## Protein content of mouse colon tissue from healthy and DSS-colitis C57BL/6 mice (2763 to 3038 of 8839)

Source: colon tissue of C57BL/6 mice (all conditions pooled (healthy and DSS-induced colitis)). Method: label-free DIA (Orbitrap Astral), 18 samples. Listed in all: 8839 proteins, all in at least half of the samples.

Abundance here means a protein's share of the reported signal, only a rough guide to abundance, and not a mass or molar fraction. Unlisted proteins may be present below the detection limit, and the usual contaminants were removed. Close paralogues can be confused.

| gene | protein | abundance (ppm) |
| --- | --- | --- |
| Mlkl | Mixed lineage kinase domain-like protein | 50 |
| Ptcd3 | Small ribosomal subunit protein mS39 | 50 |
| Timm8b | Mitochondrial import inner membrane translocase subunit Tim8 B | 50 |
| Prkra | Interferon-inducible double-stranded RNA-dependent protein kinase activator A | 50 |
| Satb2 | DNA-binding protein SATB2 | 50 |
| Pcyox1 | Prenylcysteine oxidase 1 | 50 |
| Mon2 | Protein MON2 homolog | 50 |
| Ociad1 | OCIA domain-containing protein 1 | 50 |
| Arhgap17 | Rho GTPase-activating protein 17 | 50 |
| Dguok | Deoxyguanosine kinase, mitochondrial | 50 |
| Swap70 | Switch-associated protein 70 | 50 |
| Brk1 | Protein BRICK1 | 50 |
| Opa3 | Optic atrophy 3 protein homolog | 49 |
| Aip | AH receptor-interacting protein | 49 |
| Sec63 | Translocation protein SEC63 homolog | 49 |
| Alg2 | Alpha-1,3/1,6-mannosyltransferase ALG2 | 49 |
| Ighm | Immunoglobulin heavy constant mu | 49 |
| Eps15 | Epidermal growth factor receptor substrate 15 | 49 |
| Gapvd1 | GTPase-activating protein and VPS9 domain-containing protein 1 | 49 |
| Mrps28 | Small ribosomal subunit protein bS1m | 49 |
| Acp5 | Tartrate-resistant acid phosphatase type 5 | 49 |
| Rab3gap2 | Rab3 GTPase-activating protein non-catalytic subunit | 49 |
| Tbl2 | Transducin beta-like protein 2 | 49 |
| Rheb | GTP-binding protein Rheb | 49 |
| Ctse | Cathepsin E | 49 |
| Setd7 | Histone-lysine N-methyltransferase SETD7 | 49 |
| Ndufaf3 | NADH dehydrogenase [ubiquinone] 1 alpha subcomplex assembly factor 3 | 49 |
| Scyl2 | SCY1-like protein 2 | 49 |
| Hspa1l | Heat shock 70 kDa protein 1-like | 49 |
| Ctsh | Pro-cathepsin H | 49 |
| Ier3ip1 | Immediate early response 3-interacting protein 1 | 49 |
| Crkl | Crk-like protein | 49 |
| Naa35 | N-alpha-acetyltransferase 35, NatC auxiliary subunit | 49 |
| Cox7a1 | Cytochrome c oxidase subunit 7A1, mitochondrial | 49 |
| Thoc2 | THO complex subunit 2 | 49 |
| Prpf6 | Pre-mRNA-processing factor 6 | 49 |
| Arfip2 | Arfaptin-2 | 49 |
| Galnt10 | Polypeptide N-acetylgalactosaminyltransferase 10 | 49 |
| Exoc7 | Exocyst complex component 7 | 49 |
| Kpna2 | Importin subunit alpha-1 | 49 |
| Bud31 | Protein BUD31 homolog | 49 |
| Mvd | Diphosphomevalonate decarboxylase | 49 |
| Mrpl23 | Large ribosomal subunit protein uL23m | 49 |
| Nxf1 | Nuclear RNA export factor 1 | 49 |
| Limd1 | LIM domain-containing protein 1 | 49 |
| Eps8 | Epidermal growth factor receptor kinase substrate 8 | 49 |
| Cops6 | COP9 signalosome complex subunit 6 | 49 |
| Crat | Carnitine O-acetyltransferase | 49 |
| Lin7a | Protein lin-7 homolog A | 49 |
| Dnajc2 | DnaJ homolog subfamily C member 2 | 49 |
| Eln | Elastin | 49 |
| Ephb4 | Ephrin type-B receptor 4 | 49 |
| Mrpl28 | Large ribosomal subunit protein bL28m | 49 |
| Glyr1 | Cytokine-like nuclear factor N-PAC | 48 |
| Tom1 | Target of Myb1 membrane trafficking protein | 48 |
| Fam114a1 | Protein Noxp20 | 48 |
| Deptor | DEP domain-containing mTOR-interacting protein | 48 |
| Gabarapl2 | Gamma-aminobutyric acid receptor-associated protein-like 2 | 48 |
| Cdk11b | Cyclin-dependent kinase 11B | 48 |
| Atp6v0a2 | V-type proton ATPase 116 kDa subunit a 2 | 48 |
| Fahd1 | Oxaloacetate tautomerase FAHD1, mitochondrial | 48 |
| Ppp3r1 | Calcineurin subunit B type 1 | 48 |
| Gbp3 | Guanylate-binding protein 3 | 48 |
| Ado | 2-aminoethanethiol dioxygenase | 48 |
| Sel1l | Protein sel-1 homolog 1 | 48 |
| Prkg1 | cGMP-dependent protein kinase 1 | 48 |
| Micu2 | Calcium uptake protein 2, mitochondrial | 48 |
| Pck1 | Phosphoenolpyruvate carboxykinase, cytosolic [GTP] | 48 |
| Mrpl38 | Large ribosomal subunit protein mL38 | 48 |
| Thoc1 | THO complex subunit 1 | 48 |
| Mrto4 | mRNA turnover protein 4 homolog | 48 |
| Cnrip1 | CB1 cannabinoid receptor-interacting protein 1 | 48 |
| Calml4 | Calmodulin-like protein 4 | 48 |
| Mrpl46 | Large ribosomal subunit protein mL46 | 48 |
| Prkaa2 | 5'-AMP-activated protein kinase catalytic subunit alpha-2 | 48 |
| Stard5 | StAR-related lipid transfer protein 5 | 48 |
| Pi4ka | Phosphatidylinositol 4-kinase alpha | 48 |
| Itgb3 | Integrin beta-3 | 48 |
| Agk | Acylglycerol kinase, mitochondrial | 48 |
| Wasl | Actin nucleation-promoting factor WASL | 48 |
| Sult1c2 | Sulfotransferase 1C2 | 48 |
| Supv3l1 | ATP-dependent RNA helicase SUPV3L1, mitochondrial | 48 |
| Nt5e | 5'-nucleotidase | 48 |
| Cops2 | COP9 signalosome complex subunit 2 | 48 |
| Septin4 | Septin-4 | 48 |
| Brox | BRO1 domain-containing protein BROX | 48 |
| Numbl | Numb-like protein | 48 |
| Rbp1 | Retinol-binding protein 1 | 48 |
| Klc2 | Kinesin light chain 2 | 48 |
| Echdc1 | Ethylmalonyl-CoA decarboxylase | 48 |
| Sart1 | U4/U6.U5 tri-snRNP-associated protein 1 | 48 |
| Nlrx1 | NLR family member X1 | 48 |
| Amy2a5 | Pancreatic alpha-amylase 2a5 | 48 |
| Ppp2ca | Serine/threonine-protein phosphatase 2A catalytic subunit alpha isoform | 47 |
| Smc2 | Structural maintenance of chromosomes protein 2 | 47 |
| Cwc15 | Spliceosome-associated protein CWC15 homolog | 47 |
| Ubqln2 | Ubiquilin-2 | 47 |
| Synrg | Synergin gamma | 47 |
| Paox | Peroxisomal N(1)-acetyl-spermine/spermidine oxidase | 47 |
| Pcyt1a | Choline-phosphate cytidylyltransferase A | 47 |
| Wdr77 | Methylosome protein WDR77 | 47 |
| Mtarc1 | Mitochondrial amidoxime-reducing component 1 | 47 |
| Memo1 | Protein MEMO1 | 47 |
| Ubxn1 | UBX domain-containing protein 1 | 47 |
| Sgsm3 | Small G protein signaling modulator 3 | 47 |
| Acbd3 | Golgi resident protein GCP60 | 47 |
| Cryzl1 | Quinone oxidoreductase-like protein 1 | 47 |
| Prkab1 | 5'-AMP-activated protein kinase subunit beta-1 | 47 |
| Pea15 | Astrocytic phosphoprotein PEA-15 | 47 |
| Icam1 | Intercellular adhesion molecule 1 | 47 |
| Polr1c | DNA-directed RNA polymerases I and III subunit RPAC1 | 47 |
| Lgmn | Legumain | 47 |
| Gbp6 | Guanylate-binding protein 6 | 47 |
| Mustn1 | Musculoskeletal embryonic nuclear protein 1 | 47 |
| Bst2 | Bone marrow stromal antigen 2 | 47 |
| Commd4 | COMM domain-containing protein 4 | 47 |
| Clmn | Calmin | 47 |
| Kgd4 | Alpha-ketoglutarate dehydrogenase component 4 | 47 |
| Bnip1 | Vesicle transport protein SEC20 | 47 |
| Ampd2 | AMP deaminase 2 | 47 |
| Gipc1 | PDZ domain-containing protein GIPC1 | 47 |
| Irgm2 | Immunity-related GTPase family M protein 2 | 47 |
| Mrpl47 | Large ribosomal subunit protein uL29m | 47 |
| Gpaa1 | GPI-anchor transamidase component GPAA1 | 47 |
| Gadd45gip1 | Large ribosomal subunit protein mL64 | 47 |
| Fhl2 | Four and a half LIM domains protein 2 | 47 |
| Aup1 | Lipid droplet-regulating VLDL assembly factor AUP1 | 47 |
| Jam3 | Junctional adhesion molecule C | 47 |
| Ankrd17 | Ankyrin repeat domain-containing protein 17 | 47 |
| Lactb2 | Endoribonuclease LACTB2 | 47 |
| Fuca2 | Plasma alpha-L-fucosidase | 47 |
| Cpne2 | Copine-2 | 46 |
| Odr4 | Protein odr-4 homolog | 46 |
| Pcbd2 | Pterin-4-alpha-carbinolamine dehydratase 2 | 46 |
| Cstf2t | Cleavage stimulation factor subunit 2 tau variant | 46 |
| Plrg1 | Pleiotropic regulator 1 | 46 |
| Ranbp3 | Ran-binding protein 3 | 46 |
| Parp14 | Protein mono-ADP-ribosyltransferase PARP14 | 46 |
| Syt1 | Synaptotagmin-1 | 46 |
| Scrib | Protein scribble homolog | 46 |
| Pde12 | 2',5'-phosphodiesterase 12 | 46 |
| Naa16 | N-alpha-acetyltransferase 16, NatA auxiliary subunit | 46 |
| Fadd | FAS-associated death domain protein | 46 |
| Atxn10 | Ataxin-10 | 46 |
| Rnf126 | E3 ubiquitin-protein ligase RNF126 | 46 |
| Hrg | Histidine-rich glycoprotein | 46 |
| Pofut2 | GDP-fucose protein O-fucosyltransferase 2 | 46 |
| Nek9 | Serine/threonine-protein kinase Nek9 | 46 |
| Mrps18a | Large ribosomal subunit protein mL66 | 46 |
| Uqcc2 | Ubiquinol-cytochrome c reductase complex assembly factor 2 | 46 |
| Fkbp9 | Peptidyl-prolyl cis-trans isomerase FKBP9 | 46 |
| Marveld1 | MARVEL domain-containing protein 1 | 46 |
| Rab27b | Ras-related protein Rab-27B | 46 |
| Ncln | BOS complex subunit NCLN | 46 |
| Smad1 | Mothers against decapentaplegic homolog 1 | 46 |
| Aarsd1 | Alanyl-tRNA editing protein Aarsd1 | 46 |
| Srpra | Signal recognition particle receptor subunit alpha | 46 |
| Gcc2 | GRIP and coiled-coil domain-containing protein 2 | 46 |
| Exosc8 | Exosome complex component RRP43 | 46 |
| Nectin2 | Nectin-2 | 46 |
| Slc35e1 | Solute carrier family 35 member E1 | 46 |
| Cbx5 | Chromobox protein homolog 5 | 46 |
| Rab9a | Ras-related protein Rab-9A | 46 |
| Uba3 | NEDD8-activating enzyme E1 catalytic subunit | 46 |
| Nck1 | SH2/SH3 adapter protein Nck1 | 46 |
| Chchd4 | Mitochondrial intermembrane space import and assembly protein 40 | 46 |
| Vcan | Versican core protein | 45 |
| Mrpl43 | Large ribosomal subunit protein mL43 | 45 |
| Trappc1 | Trafficking protein particle complex subunit 1 | 45 |
| Vtn | Vitronectin | 45 |
| Pqbp1 | Polyglutamine-binding protein 1 | 45 |
| Tmod1 | Tropomodulin-1 | 45 |
| Rabif | Guanine nucleotide exchange factor MSS4 | 45 |
| Ralgapb | Ral GTPase-activating protein subunit beta | 45 |
| Dcun1d1 | DCN1-like protein 1 | 45 |
| Gnl3 | Guanine nucleotide-binding protein-like 3 | 45 |
| Mrpl55 | Large ribosomal subunit protein mL55 | 45 |
| Cherp | Calcium homeostasis endoplasmic reticulum protein | 45 |
| Hnmt | Histamine N-methyltransferase | 45 |
| Arl3 | ADP-ribosylation factor-like protein 3 | 45 |
| Tmem238 | Transmembrane protein 238 | 45 |
| Ptges2 | Prostaglandin E synthase 2 | 45 |
| Strn3 | Striatin-3 | 45 |
| Fcsk | L-fucose kinase | 45 |
| Mrpl20 | Large ribosomal subunit protein bL20m | 45 |
| Saa1 | Serum amyloid A-1 protein | 45 |
| Bspry | B box and SPRY domain-containing protein | 45 |
| Slc12a7 | Solute carrier family 12 member 7 | 45 |
| B4galnt1 | Beta-1,4 N-acetylgalactosaminyltransferase 1 | 45 |
| Dennd10 | DENN domain-containing protein 10 | 45 |
| Irf2bp2 | Interferon regulatory factor 2-binding protein 2 | 45 |
| P4ha1 | Prolyl 4-hydroxylase subunit alpha-1 | 45 |
| Serpina1e | Alpha-1-antitrypsin 1-5 | 45 |
| Ugt1a6 | UDP-glucuronosyltransferase 1A6 | 45 |
| Lig1 | DNA ligase 1 | 45 |
| Ufl1 | E3 UFM1-protein ligase 1 | 45 |
| Tomm34 | Mitochondrial import receptor subunit TOM34 | 45 |
| Ints3 | Integrator complex subunit 3 | 45 |
| Sdc4 | Syndecan-4 | 45 |
| Tom1l2 | TOM1-like protein 2 | 45 |
| Dctn4 | Dynactin subunit 4 | 45 |
| Prcp | Lysosomal Pro-X carboxypeptidase | 45 |
| Pcyt2 | Ethanolamine-phosphate cytidylyltransferase | 45 |
| Rnf20 | E3 ubiquitin-protein ligase BRE1A | 45 |
| Hras | GTPase HRas | 45 |
| Enpp1 | Ectonucleotide pyrophosphatase/phosphodiesterase family member 1 | 45 |
| Rbm10 | RNA-binding protein 10 | 45 |
| Map7d1 | MAP7 domain-containing protein 1 | 45 |
| Pdcd11 | Protein RRP5 homolog | 45 |
| Vac14 | Protein VAC14 homolog | 45 |
| Arhgef6 | Rho guanine nucleotide exchange factor 6 | 45 |
| Cnot3 | CCR4-NOT transcription complex subunit 3 | 45 |
| Cdk9 | Cyclin-dependent kinase 9 | 44 |
| Chmp5 | Charged multivesicular body protein 5 | 44 |
| Shtn1 | Shootin-1 | 44 |
| Grk2 | Beta-adrenergic receptor kinase 1 | 44 |
| Hip1r | Huntingtin-interacting protein 1-related protein | 44 |
| Ifngr1 | Interferon gamma receptor 1 | 44 |
| Rad21 | Double-strand-break repair protein rad21 homolog | 44 |
| Wdr82 | WD repeat-containing protein 82 | 44 |
| Tars2 | Threonine--tRNA ligase, mitochondrial | 44 |
| Abcb7 | Iron-sulfur clusters transporter ABCB7, mitochondrial | 44 |
| Psmf1 | Proteasome inhibitor PI31 subunit | 44 |
| Pfn2 | Profilin-2 | 44 |
| Sod3 | Extracellular superoxide dismutase [Cu-Zn] | 44 |
| Lsm4 | U6 snRNA-associated Sm-like protein LSm4 | 44 |
| Mia2 | Melanoma inhibitory activity protein 2 | 44 |
| Gzma | Granzyme A | 44 |
| Tra2a | Transformer-2 protein homolog alpha | 44 |
| Mrpl19 | Large ribosomal subunit protein bL19m | 44 |
| Tns2 | Tensin-2 | 44 |
| Ivns1abp | Influenza virus NS1A-binding protein homolog | 44 |
| Pde2a | cGMP-dependent 3',5'-cyclic phosphodiesterase | 44 |
| Prpf38a | Pre-mRNA-splicing factor 38A | 44 |
| Fam185a | Protein FAM185A | 44 |
| Rab4b | Ras-related protein Rab-4B | 44 |
| Vps35l | VPS35 endosomal protein-sorting factor-like | 44 |
| Snx27 | Sorting nexin-27 | 44 |
| Rfc4 | Replication factor C subunit 4 | 44 |
| Lamtor5 | Ragulator complex protein LAMTOR5 | 44 |
| Lyrm4 | LYR motif-containing protein 4 | 44 |
| Hdhd3 | Haloacid dehalogenase-like hydrolase domain-containing protein 3 | 44 |
| Smarcb1 | SWI/SNF-related matrix-associated actin-dependent regulator of chromatin subfamily B member 1 | 44 |
| Ano10 | Anoctamin-10 | 44 |
| Dbn1 | Drebrin | 44 |
| Abhd6 | Monoacylglycerol lipase ABHD6 | 44 |
| Mapk10 | Mitogen-activated protein kinase 10 | 44 |
| Fkbp10 | Peptidyl-prolyl cis-trans isomerase FKBP10 | 44 |
| Prkce | Protein kinase C epsilon type | 44 |
| Atp6v1d | V-type proton ATPase subunit D | 44 |
| Trappc11 | Trafficking protein particle complex subunit 11 | 44 |
| Pkp3 | Plakophilin-3 | 44 |
| Polr2c | DNA-directed RNA polymerase II subunit RPB3 | 44 |
| Dock2 | Dedicator of cytokinesis protein 2 | 44 |
| Jph2 | Junctophilin-2 | 44 |
| Gcat | 2-amino-3-ketobutyrate coenzyme A ligase, mitochondrial | 43 |
| Gemin5 | Gem-associated protein 5 | 43 |
| Acsf3 | Malonate--CoA ligase ACSF3, mitochondrial | 43 |
| Ubtf | Nucleolar transcription factor 1 | 43 |
| Dhx29 | ATP-dependent RNA helicase DHX29 | 43 |
| Strn | Striatin | 43 |
| Gtpbp4 | GTP-binding protein 4 | 43 |
| Dtl | Denticleless protein homolog | 43 |
| Ormdl2 | ORM1-like protein 2 | 43 |
| Bax | Apoptosis regulator BAX | 43 |
| Smap2 | Stromal membrane-associated protein 2 | 43 |
| Enoph1 | Enolase-phosphatase E1 | 43 |
| Plin1 | Perilipin-1 | 43 |
| Clpx | ATP-dependent clpX-like chaperone, mitochondrial | 43 |
| C1qa | Complement C1q subcomponent subunit A | 43 |
| Ctsl | Procathepsin L | 43 |
| Ca9 | Carbonic anhydrase 9 | 43 |
| Fam120c | Constitutive coactivator of PPAR-gamma-like protein 2 | 43 |
| Hsd11b1 | 11-beta-hydroxysteroid dehydrogenase 1 | 43 |
| Mrps15 | Small ribosomal subunit protein uS15m | 43 |
| Pelp1 | Proline-, glutamic acid- and leucine-rich protein 1 | 43 |